**CG15018 (LP22879p), Drosophila melanogaster**

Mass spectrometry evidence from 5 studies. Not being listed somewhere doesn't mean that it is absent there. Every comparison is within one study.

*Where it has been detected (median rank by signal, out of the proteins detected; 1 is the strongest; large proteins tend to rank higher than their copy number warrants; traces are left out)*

• midgut — rank 850 of 1400 (3 studies, 640 to 940)

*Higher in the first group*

• P. entomophila infection (16 h) vs uninfected, in dissected guts of adult male Drosophila melanogaster: 1.7-fold (n=5)
• heterozygous atg2 mutation vs mtDNA mutator alone, in whole third instar Drosophila melanogaster larvae: 1.6-fold (n=4)
• heterozygous dilp1 mutation vs mtDNA mutator alone, in whole third instar Drosophila melanogaster larvae: 1.7-fold (n=4)